# TGGT1_288840, Transmembrane protein, Toxoplasma gondii

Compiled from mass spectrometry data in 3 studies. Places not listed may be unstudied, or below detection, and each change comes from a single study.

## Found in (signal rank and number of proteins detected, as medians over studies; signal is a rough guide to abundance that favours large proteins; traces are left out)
- cultured cells — no. 1500 of 2600 (1 study)
- tachyzoites — no. 2500 of 4800 (2 studies)

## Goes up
- iron depletion (deferoxamine) vs control, in Toxoplasma gondii GT1 tachyzoites purified from infected human foreskin fibroblast cultures: 1.7-fold (n=3)